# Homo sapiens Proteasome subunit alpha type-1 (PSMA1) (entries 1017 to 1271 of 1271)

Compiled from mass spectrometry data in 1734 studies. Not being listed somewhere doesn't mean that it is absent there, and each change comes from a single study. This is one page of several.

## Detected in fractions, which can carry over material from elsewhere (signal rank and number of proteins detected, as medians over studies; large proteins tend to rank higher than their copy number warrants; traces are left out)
- HEK293 cells, culture medium | rank 200 of 1900 (2 studies, 160 to 240)
- retina, lysis buffer extract | rank 300 of 4400 (1 study)
- MDA-MB-231 cells, cytosol | rank 300 of 4200 (1 study)
- brain microvascular endothelial cells, extracellular vesicles (Homo sapiens with Escherichia coli) | rank 160 of 1200 (1 study)
- H1703 cells, culture medium | rank 160 of 1100 (1 study)
- brain microvascular endothelial cells, extracellular vesicles | rank 180 of 1500 (2 studies, 170 to 200)
- H522 cells, culture medium | rank 170 of 1300 (1 study)
- cancer-associated fibroblasts, culture medium | rank 310 of 4100 (1 study)
- K562 cells, NP-40-soluble fraction | rank 360 of 5400 (1 study)
- MEG-01 cells, secretome | rank 240 of 2300 (1 study)
- HaCaT cells, culture medium | rank 160 of 1100 (3 studies, 150 to 170)
- SW1573 cells, culture medium | rank 160 of 970 (1 study)
- colorectal cancer organoids, culture medium | rank 310 of 3700 (1 study)
- MDS-L cells, nucleus | rank 250 of 2400 (1 study)
- OMM2.5 cells, extracellular vesicles | rank 210 of 1600 (1 study)
- foreskin fibroblasts, cytoplasm | rank 400 of 5900 (1 study)
- foreskin fibroblasts, nucleus | rank 350 of 4500 (1 study)
- melanoma cells, 40S ribosomal subunits | rank 110 of 460 (1 study)
- MDA-MB-468 cells, culture medium | rank 260 of 2400 (1 study)
- A549 cells, culture medium | rank 280 of 2900 (2 studies, 190 to 370)
- blood, depleted of abundant proteins | rank 140 of 710 (1 study)
- bronchoalveolar lavage fluid, depleted of abundant proteins | rank 180 of 1200 (2 studies, 130 to 240)
- HEK293F cells, cytoplasm | rank 410 of 5700 (1 study)
- HIPEC cells, extracellular vesicles (Homo sapiens with Human betaherpesvirus 5) | rank 260 of 2300 (1 study)
- THP-1 macrophages, culture medium | rank 190 of 1200 (3 studies, 100 to 300)
- BEAS-2B cells, cytoplasm | rank 340 of 3800 (1 study)
- BxPC-3 cells, culture medium | rank 280 of 2600 (1 study)
- stem cells from human exfoliated deciduous teeth, culture medium | rank 260 of 2100 (1 study)
- neutrophils, neutrophil extracellular traps | rank 140 of 640 (1 study)
- kidney organoids, cellular fraction | rank 360 of 4100 (1 study)
- CD8+ T cells, extracellular vesicles | rank 140 of 580 (1 study)
- MIA PaCa-2 cells, membranes | rank 270 of 2300 (1 study)
- HS-5 cells, culture medium | rank 250 of 1900 (1 study)
- KM12L4a cells, culture medium | rank 300 of 2700 (1 study)
- U2OS cells, mitochondria-enriched membranes | rank 360 of 3900 (1 study)
- KG-1a cells, SMA-resistant membranes | rank 300 of 2700 (1 study)
- MCF-7 cells, culture medium | rank 140 of 580 (1 study)
- SiHa cells, cytoplasm | rank 270 of 2200 (1 study)
- MDA-MB-231 cells, culture medium | rank 310 of 2700 (3 studies, 110 to 350)
- HCT116 cells, cytoplasm | rank 320 of 3000 (2 studies, 220 to 420)
- cerebral organoids, extracellular vesicles | rank 210 of 1300 (1 study)
- iPSC-derived astrocytes, extracellular vesicles (Homo sapiens with JC polyomavirus) | rank 360 of 3600 (1 study)
- bronchial epithelial cells, mucus | rank 380 of 4000 (1 study)
- MCF-7 cells, extracellular vesicles | rank 280 of 2100 (3 studies, 220 to 670)
- MDA-MB-231 cells, extracellular vesicles | rank 250 of 1800 (5 studies, 91 to 400)
- iPSC-derived astrocytes, extracellular vesicles | rank 370 of 3600 (1 study)
- tumoroids, culture medium | rank 170 of 760 (1 study)
- nasal epithelial cells, mucus | rank 390 of 4000 (1 study)
- adipocytes, culture medium | rank 250 of 1600 (1 study)
- U2OS cells, nucleus | rank 360 of 3100 (1 study)
- induced pluripotent stem cells, culture medium | rank 260 of 1600 (1 study)
- fetal cortex cerebroids, cellular CHAPS-soluble fraction | rank 340 of 2700 (1 study)
- endothelial cells, soluble fraction | rank 150 of 530 (1 study)
- Man-13 embryonic stem cells, culture medium | rank 310 of 2300 (1 study)
- hippocampus, RIPA buffer extract | rank 420 of 4200 (1 study)
- monocyte-derived macrophages, culture medium | rank 200 of 930 (1 study)
- bone marrow mesenchymal stromal cells, culture medium | rank 290 of 1900 (1 study)
- HPDE H6c7 cells, culture medium | rank 150 of 510 (1 study)
- pancreatic cancer cell lines, culture medium | rank 360 of 2900 (2 studies, 250 to 480)
- HIPEC cells, extracellular vesicles | rank 320 of 2200 (1 study)
- white matter, extracellular vesicles | rank 400 of 3500 (1 study)
- H2228 cells, culture medium | rank 250 of 1300 (1 study)
- A431 cells, culture medium | rank 230 of 1100 (1 study)
- neuroblastoma tumoroids, culture medium | rank 240 of 1200 (1 study)
- Jurkat cells, SMA-resistant membranes | rank 270 of 1500 (1 study)
- neutrophils, cytosol | rank 280 of 1500 (1 study)
- keratinocytes, culture medium | rank 270 of 1400 (2 studies, 200 to 330)
- blood plasma, extracellular vesicles | rank 320 of 2000 (4 studies, 190 to 850)
- LN-308 cells, culture medium | rank 240 of 1100 (1 study)
- platelets, secretome | rank 320 of 1900 (1 study)
- HEK293 cells, extracellular vesicles | rank 200 of 770 (1 study)
- HCT116 cells, extracellular vesicles | rank 320 of 1800 (1 study)
- RPE1 cells, DNA-protein cross-links | rank 350 of 2200 (1 study)
- circulating angiogenic cells, culture medium | rank 250 of 1100 (1 study)
- breast cancer bone metastatic cells, Dact1 condensates | rank 250 of 1100 (1 study)
- HT-29 cells, extracellular vesicles | rank 370 of 2300 (1 study)
- primary hepatocytes, culture medium | rank 220 of 870 (1 study)
- SW480 cells, extracellular vesicles | rank 340 of 2000 (1 study)
- HepG2 cells, culture medium | rank 260 of 1100 (1 study)
- MDA-MB-231 cells, sheddome supernatant | rank 350 of 2100 (1 study)
- retina, RIPA buffer extract | rank 530 of 4600 (1 study)
- Expi293F cells, extracellular vesicles | rank 420 of 2900 (1 study)
- HCT116 cells, nucleus | rank 480 of 3500 (3 studies, 400 to 1200)
- HEK293T cells, culture medium | rank 320 of 1600 (1 study)
- NGP cells, plasma membrane | rank 610 of 5500 (1 study)
- fibroblasts, nucleus | rank 670 of 6600 (1 study)
- HEK293 cells, nucleus | rank 290 of 1200 (1 study)
- MDA-MB-231 cells, membranes | rank 550 of 4300 (1 study)
- Huh7 cells, cytoplasm | rank 640 of 5700 (1 study)
- middle frontal gyrus, membranes | rank 350 of 1700 (1 study)
- U937 cells, culture medium | rank 400 of 2100 (1 study)
- fibroblasts, nucleus (Homo sapiens with Murine respirovirus) | rank 720 of 6600 (1 study)
- umbilical vein endothelial cells, mitochondria | rank 480 of 2900 (1 study)
- U2OS cells, microtubule-enriched residue | rank 480 of 2800 (1 study)
- JEG-3 cells, extracellular vesicles (Homo sapiens with Zika virus) | rank 370 of 1600 (1 study)
- HBEC34-KT cells, culture medium | rank 660 of 5000 (1 study)
- appendix, lysosome-enriched fraction | rank 430 of 2100 (1 study)
- BxPC-3 cells, extracellular vesicles | rank 580 of 3600 (2 studies, 140 to 1000)
- NCI-H2081 cells, culture medium | rank 360 of 1400 (1 study)
- 16HBE14o- cells, microvesicles (Homo sapiens with Mycobacteroides abscessus) | rank 660 of 4500 (1 study)
- spinal cord, synaptoneurosomes | rank 730 of 5500 (1 study)
- HCC4018 cells, culture medium | rank 380 of 1500 (1 study)
- LAPC-4 cells, extracellular vesicles | rank 750 of 5600 (1 study)
- blood plasma, depleted of abundant proteins | rank 550 of 3000 (3 studies, 550 to 600)
- SK-OV-3 cells, extracellular vesicles | rank 340 of 1200 (1 study)
- neuroblastoma xenograft, plasma membrane | rank 660 of 4300 (1 study)
- LoVo cells, extracellular vesicles | rank 450 of 2000 (1 study)
- kidney organoids, extracellular matrix | rank 620 of 3500 (1 study)
- C91/PL cells, virions (Homo sapiens with Human T-lymphotropic virus 1) | rank 480 of 2100 (1 study)
- MDA-MB-231 cells, nucleus | rank 710 of 4600 (1 study)
- HL-60 cells, SMA-resistant membranes | rank 390 of 1400 (1 study)
- KU812 cells, RNA-binding proteome | rank 390 of 1400 (1 study)
- umbilical vein endothelial cells, mitochondria (Homo sapiens with Acinetobacter baumannii) | rank 540 of 2600 (1 study)
- angular gyrus, sarkosyl-insoluble fraction | rank 930 of 7500 (1 study)
- JEG-3 cells, extracellular vesicles | rank 440 of 1600 (1 study)
- MOLM-14 cells, extracellular vesicles | rank 590 of 2800 (1 study)
- frontal cortex, aggregate-depleted supernatant | rank 440 of 1500 (1 study)
- liver, low-speed pellet | rank 680 of 3600 (1 study)
- urine, extracellular vesicles | rank 540 of 2300 (2 studies, 310 to 780)
- NLF cells, plasma membrane | rank 760 of 4300 (1 study)
- HD-MB03 cells, nucleus | rank 540 of 2200 (1 study)
- SH-SY5Y cells, plasma membrane | rank 800 of 4600 (1 study)
- MCF10A cells, extracellular vesicles | rank 540 of 2100 (1 study)
- induced pluripotent stem cells, mitochondria-enriched membranes | rank 690 of 3300 (1 study)
- trophectoderm stem cells, extracellular vesicles | rank 580 of 2300 (1 study)
- MIA PaCa-2 cells, soluble fraction | rank 540 of 2000 (1 study)
- breast adipose tissue, extracellular vesicles | rank 590 of 2300 (1 study)
- lung, extracellular vesicles | rank 540 of 1800 (1 study)
- lung, soluble fraction | rank 610 of 2300 (1 study)
- liver, RIPA-soluble fraction | rank 610 of 2200 (1 study)
- KE-37 cells, centrosomes | rank 720 of 3000 (1 study)
- IMR-5 cells, plasma membrane | rank 880 of 4500 (1 study)
- 16HBE14o- cells, microvesicles | rank 860 of 3800 (1 study)
- NBL-S cells, plasma membrane | rank 980 of 4800 (1 study)
- fibroblasts, mitochondria-enriched membranes | rank 780 of 3100 (1 study)
- HEK293F cells, nucleus | rank 1000 of 5100 (1 study)
- brain, sarkosyl-insoluble fraction | rank 720 of 2500 (1 study)
- fibroblasts, organelles (Homo sapiens with Murine respirovirus) | rank 1200 of 6700 (1 study)
- fibroblasts, organelles | rank 1200 of 6700 (1 study)
- virions (Human betaherpesvirus 5 with Homo sapiens) | rank 810 of 2800 (1 study)
- HCT116 cells, membranes | rank 880 of 3100 (2 studies, 660 to 1100)
- cerebral cortex, synaptoneurosomes | rank 1200 of 5400 (1 study)
- metastatic melanoma tissue, extracellular vesicles | rank 1300 of 6000 (1 study)
- HEK293 cells, nucleoplasm | rank 1100 of 4000 (1 study)
- SK-N-BE(2)-C cells, plasma membrane | rank 1200 of 4900 (1 study)
- pancreatic cancer cell lines, cell surface | rank 1000 of 3600 (1 study)
- naive pluripotent stem cells, chromatin | rank 1300 of 5600 (1 study)
- cerebral cortex, microvessels | rank 1400 of 6100 (1 study)
- engineered vascular tissue, ECM-enriched extract (guanidine) | rank 1600 of 7800 (1 study)
- glioblastoma cells, mitochondria-associated membranes | rank 1600 of 7500 (1 study)
- iPSC-derived cardiac fibroblast matrix, decellularized extracellular matrix | rank 1600 of 5700 (1 study)
- IMR-90 cells, insoluble fraction | rank 2000 of 7300 (1 study)

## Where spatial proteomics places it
- proteasome | U2OS cells, Flp-In 293 cells, HEK293 cells, iPSC-CMs, CFBE41o- cells, A549 cells

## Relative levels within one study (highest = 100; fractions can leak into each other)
- dermal fibroblasts extracellular vesicles 100, adipose-derived mesenchymal stromal cells extracellular vesicles 59, dermal fibroblasts culture medium 6
- U-937 cells 100, SD-1 cells 94, KG-1a cells 93, PL-21 cells 90, down to ML-2 cells 32
- SW1990 cells 100, AsPC-1 cells 42, MIA PaCa-2 cells 34, Panc 10.05 cells 33, down to PANC-1 cells 27
- fractions of blood plasma: extracellular vesicles 100, depleted of abundant proteins 14
- red blood cells 100, reticulocytes 58, bone marrow reticulocytes 33
- fractions of neural stem cells: cytosol 100, whole 88, nucleus 16
- fractions of DiFi cells: heavy extracellular vesicles 100, non-vesicular fraction 74, extracellular vesicles 5
- fractions of HEK293T cells: microsomes 100, whole 56, REEP5-positive ER membrane vesicles 48
- fractions of HEK293T cells: microsomes 100, whole 60, SEC61b-positive ER membrane vesicles 57
- fractions of MDA-MB-231 cells: large extracellular vesicles 100, blebbisomes 99, motile vesicles 75, small extracellular vesicles 41

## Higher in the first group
- PeS-9 (4 µM, 48 h) vs DMSO vehicle — human 22Rv1 prostate cancer cells — 1.7× (n=3)
- term vs second trimester gestation — extracellular vesicles isolated from human amniotic fluid — 2.2× (n=6)
- 24 h after induction vs uninduced, both DMSO vehicle — chromatin fraction of human BLaER1 cells — 1.5× (n=3)
- end of surgery vs before surgery — serum of patients undergoing elective major surgery — 2.8× (n=20)
- first postoperative day vs before surgery — serum of patients undergoing elective major surgery — 2.6× (n=20)
- SARS-CoV-2 infection (24 h) vs mock — human Calu-3 cells — 1.5× (n=3)
- day 70 vs day 0 of differentiation — human cerebral organoids derived from stem cells — 1.3× (n=4)
- day 120 vs day 0 of differentiation — human cerebral organoids derived from stem cells — 1.3× (n=4)
- subarachnoid hemorrhage vs control — cerebrospinal fluid from human patients — 2.1× (n=4)
- interferon gamma (600 ng/ml, 48 h) vs DMSO vehicle control — colorectal cancer patient-derived organoid cells expanded in culture — 1.5× (n=3)
- eosinophilic esophagitis vs healthy control — esophageal epithelial biopsies from adults — 3.2× (n=10)
- heat shock vs control — crude chromatin fraction of human HEK293 cells — 5.8× (n=3)
- heat shock followed by recovery vs control — crude chromatin fraction of human HEK293 cells — 4.6× (n=3)
- Httex1 72Q vs Httex1 16Q — urea-soluble insoluble fraction of human HEK293 cells transfected with huntingtin exon 1 constructs — 2× (n=3)
- Httex1 72Q-GFP vs GFP alone — urea-soluble insoluble fraction of human HEK293 cells transfected with huntingtin exon 1 constructs — 2.6× (n=3)
- HNF4A DNA-binding domain deletion vs wild type, at day 16 — immature hepatocytes (day 16 of differentiation) derived from human embryonic stem cells — 1.6× (n=4)
- aneurysm tissue without thrombus vs control aorta — infrarenal abdominal aorta tissue from human adults — 1.5× (n=5)
- ATP6V1E1 knockdown vs non-targeting control — lysosomes isolated by Lyso-IP from human K562 CRISPRi cells (total lysosomal extract) — 1.6× (n=3)
- differentiation day 4 (96 h) vs proliferating myoblasts (day -1) — immortalized human KM155C25 skeletal muscle satellite cells — 1.3× (n=3)
- palbociclib (7 days) vs DMSO — serum-free culture medium of human MDA-MB-231 breast cancer cells — 1.5× (n=3)
- formalin-fixed paraffin-embedded vs fresh frozen preservation — WHO grade I meningioma tumour tissue from patients — 1.7× (n=8)
- 100 nM crenolanib vs DMSO control — extracellular vesicles secreted by human MOLM-14 acute myeloid leukemia cells — 1.4× (n=3)
- 10 nM crenolanib plus 50 nM HPI-1 vs DMSO control — extracellular vesicles secreted by human MOLM-14 acute myeloid leukemia cells — 1.4× (n=3)
- cisplatin-induced drug-resistant cells vs parental — single human PC3 prostate cancer cells — 1.6× (n=72)
- erythrocytes vs circulating reticulocytes — human erythrocytes isolated from peripheral blood vs human circulating reticulocytes isolated from peripheral blood — 1.8× (n=4)
- differentiated vs undifferentiated, wild type — human SH-SY5Y neuroblastoma cells — 1.6× (n=3)
- differentiation for 10 days vs undifferentiated, wild type — human SH-SY5Y neuroblastoma cells — 1.5× (n=3)
- abrocitinib 4 weeks vs before treatment, lesional skin — skin tape strips from adults with moderate-to-severe atopic dermatitis, abrocitinib arm — 2.4× (n=11)
- Sjögren's syndrome dry eye vs healthy subjects — tear fluid collected on Schirmer strips from human adults — 1.9× (n=6)
- reconditioning with whole blood vs decellularized — tissue-engineered human veins — 1.5× (n=15)

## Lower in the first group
- dBET6-resistant vs parental — human A1847 ovarian cancer cells — 1.5× (n=4)
- thalidomide-degrader-resistant vs parental — human A1847 ovarian cancer cells — 1.6× (n=4)
- 4 months after COVID-19 vs acute phase — serum from human adults depleted of abundant proteins — 2.7× (n=16)
- adipogenic differentiation (14 days) vs undifferentiated — human bone marrow-derived mesenchymal stromal cells expanded in culture — 1.9× (n=5)
- bone marrow (immature) reticulocytes vs circulating reticulocytes — human bone marrow reticulocytes vs human circulating reticulocytes isolated from peripheral blood — 1.8× (n=4)
- wild-type anastellin (30 µM, 24 h) vs untreated — conditioned basal media from primary human coronary artery smooth muscle cells — 2.7× (n=3)
- STM METTL3 inhibitor vs DMSO — secreted proteins in conditioned medium of cultured human cells — 2.6× (n=4)
- PFN1 overexpression vs empty vector — human NCI-H1299 lung adenocarcinoma cells — 2.2× (n=3)
- 10 µM tebufenpyrad (24 h) vs DMSO solvent control — culture medium of differentiated human HepaRG cells — 2× (n=3)
- day 11 of differentiation vs day 0 iPSCs — human Ff-I01 iPSCs differentiated into hepatocyte-like cells in 2D culture — 1.4× (n=3)
- day 13 of differentiation vs day 0 iPSCs — human Ff-I01 iPSCs differentiated into hepatocyte-like cells in 2D culture — 1.6× (n=3)
- day 17 of differentiation vs day 0 iPSCs — human Ff-I01 iPSCs differentiated into hepatocyte-like cells in 2D culture — 1.9× (n=2)
- TGF-β1 (96 h) vs untreated — culture medium of human kidney PDGFRβ+ mesenchymal cells — 1.4× (n=3)
- 100 nM CG-428 (2 h) vs DMSO — human KM-12 colorectal cancer cells — 1.6× (n=3)
- hepatocellular carcinoma tumor vs adjacent non-tumor tissue — liver tissue from patients with hepatocellular carcinoma — 1.5× (n=124)
- hepatocellular carcinoma tumor vs adjacent non-tumorous liver — immune cell-depleted cell pellets (tumor, hepatocyte and stromal cells) from liver tissue of patients with hepatocellular carcinoma — 1.5× (n=29)
- blood frozen at -80 °C for 21 days vs fresh, ghosts — hemoglobin-depleted erythrocyte ghosts from human donor blood — 110× (n=3)
- blood frozen at -80 °C for 21 days vs fresh, extruded vesicles — erythrocyte membrane vesicles extruded from ghosts of human donor erythrocytes — 98× (n=3)
- blood frozen at -80 °C for 21 days vs fresh, ultracentrifuged vesicles — erythrocyte membrane vesicles from human donor erythrocytes, purified by ultracentrifugation on a citrate cushion — 33× (n=3)
- day 18 vs day 0 of neuronal induction, 3D culture — human ReNcell neural stem cells differentiated into neurons — 1.5× (n=2)
- Sertoli cell only syndrome vs obstructive azoospermia with normal spermatogenesis — formalin-fixed paraffin-embedded testis biopsies from men with azoospermia — 1.6× (n=9)
- stage T2-T3 grade 3 vs stage Ta grade 1 tumours — urothelial bladder cancer tissue from patients — 1.7× (n=6)

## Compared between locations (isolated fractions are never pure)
- late vs early endosomes, infected without amphotericin B — Homo sapiens A549 cells — 2.2× higher (n=3)
- primary adipocytes vs stromal vascular fraction — Homo sapiens — 1.5× higher (n=7)
- density fraction 4 (endo-lysosomal-enriched EVs) vs fraction 1 (plasma membrane-enriched EVs) — extracellular vesicles isolated by density gradient from postmortem brain tissue of individuals with Alzheimer's disease — 1.9× lower (n=8)
- density fraction 7 (mitochondria-enriched EVs) vs fraction 4 (endo-lysosomal-enriched EVs) — extracellular vesicles isolated by density gradient from postmortem brain tissue of individuals with Alzheimer's disease — 1.7× lower (n=8)
- density fraction 8 vs fraction 1 — extracellular vesicles isolated by density gradient from postmortem brain tissue of individuals with Alzheimer's disease — 2.5× lower (n=5)
- CAF secretome vs colorectal cancer cell secretome — Homo sapiens culture medium — 1.4× lower (n=9)
- nucleus vs cytosol, resting cells — Homo sapiens CD4+ T cells — 3.8× lower (n=3)
- membrane/organelle fraction vs cytosol, resting cells — Homo sapiens CD4+ T cells — 2× lower (n=3)
- nucleus vs cytoplasm in mock-infected cells — Homo sapiens cultured cells — 5.3× lower (n=4)
- exomeres vs extracellular vesicle pellet, 2D culture — conditioned medium of human DiFi colorectal cancer cells — 2.3× higher (n=3)
- supermeres vs extracellular vesicle pellet, 2D culture — conditioned medium of human DiFi colorectal cancer cells — 18× lower (n=3)
- exomeres vs extracellular vesicle pellet, 3D culture — conditioned medium of human DiFi colorectal cancer cells — 3.1× higher (n=3)
- supermeres vs extracellular vesicle pellet, 3D culture — conditioned medium of human DiFi colorectal cancer cells — 8× lower (n=3); this study has 2 more such comparisons
- nuclear vs cytoplasmic fraction, mock-infected — Homo sapiens foreskin fibroblasts — 1.6× higher (n=3)
- nuclear fraction vs cytoplasmic fraction — Homo sapiens HEK293F cells — 2.5× lower (n=4)
- microsomes vs cell lysate — human HEK293T cells expressing cleavable epitope-tagged REEP5 — 1.7× higher (n=3)
- microsomes vs cell lysate — human HEK293T cells expressing cleavable epitope-tagged SEC61b — 1.6× higher (n=3)
- MCF-7 vs HEK293 cells — Homo sapiens — 1.6× higher (n=3)
- MoVes vs small EVs — extracellular vesicles from human MDA-MB-231 breast cancer cells — 1.9× higher (n=3)
- extracellular vesicle fraction vs soluble factor fraction — serum-free conditioned medium of human MRC5 lung fibroblasts — 5× lower (n=5)
- nucleus vs whole cell input — human neural stem cells — 4.9× lower (n=4)
- nucleus vs cytosol — human neural stem cells — 5.9× lower (n=4)
- tumor cell compartment vs stroma compartment, primary tumor — Homo sapiens — 2.6× higher (n=12)
- small extracellular vesicles vs cell lysate — human SW480 colorectal cancer cells — 2.6× lower (n=3)
- large extracellular vesicles vs cell lysate — human SW480 colorectal cancer cells — 2.1× lower (n=3)
- small membrane-bound remnants vs cell lysate — human SW480 colorectal cancer cells — 1.9× lower (n=3)
- small extracellular vesicles vs cell lysate — human SW620 colorectal cancer cells — 11× lower (n=3)
- large extracellular vesicles vs cell lysate — human SW620 colorectal cancer cells — 2.7× lower (n=3)
- small membrane-bound remnants vs cell lysate — human SW620 colorectal cancer cells — 2.2× lower (n=3)
- extruded nanovesicles vs whole cell lysate — Homo sapiens trophectoderm stem cells — 3.5× lower (n=5)

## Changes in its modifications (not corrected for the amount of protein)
- K115 ubiquitylation (GlyGly on lysine) (P25786): atrial fibrillation vs sinus rhythm — left atrial appendage tissue of patients undergoing cardiac valve surgery — 2.1× higher (n=3)
- K39 acetylation (P25786): HDAC3 knockout with catalytically inactive HDAC3 vs wild type — human HAP1 cells — 1.5× lower (n=3)
- K61 acetylation (P25786): HDAC3 knockout with catalytically inactive HDAC3 vs wild type — human HAP1 cells — 1.3× lower (n=3)
- S110 phosphorylation (P25786): USP7 inhibitor (2 h) vs untreated — human retinal pigment epithelial cells — 3.3× higher (n=3)
- S110 phosphorylation (P25786): USP7 inhibitor (4 h) vs untreated — human retinal pigment epithelial cells — 6.5× higher (n=2)
- S110 phosphorylation (P25786): okadaic acid vs untreated — human retinal pigment epithelial cells — 3.7× higher (n=3)
- S14 phosphorylation (P25786): MRTX1257 (72 h) vs DMSO — human NCI-H358 lung cancer cells — 1.3× lower (n=4)
- S177 phosphorylation (P25786): 10% serum (10 min) vs untreated — human DLD-1 cells — 4× lower (n=4)
- S54 phosphorylation (P25786): USP7 inhibitor (2 h) vs untreated — human retinal pigment epithelial cells — 1.6× higher (n=3)
- S54 phosphorylation (P25786): USP7 inhibitor (4 h) vs untreated — human retinal pigment epithelial cells — 2.8× higher (n=2)